## Danio rerio Oxidation resistance protein 1 (oxr1a)

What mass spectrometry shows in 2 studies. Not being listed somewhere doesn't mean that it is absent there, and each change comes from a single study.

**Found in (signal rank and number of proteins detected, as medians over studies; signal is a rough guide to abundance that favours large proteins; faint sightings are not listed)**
• embryo  #3300 of 7700 (1 study)

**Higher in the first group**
• day 28 (late stationary phase) vs day 4 (early exponential phase), in zebrafish PAC2 embryonic cell line cultured cells: 2-fold (n=3)
• day 18 (early stationary phase) vs day 7 (mid-exponential phase), in zebrafish PAC2 embryonic cell line cultured cells: 2.2-fold (n=3)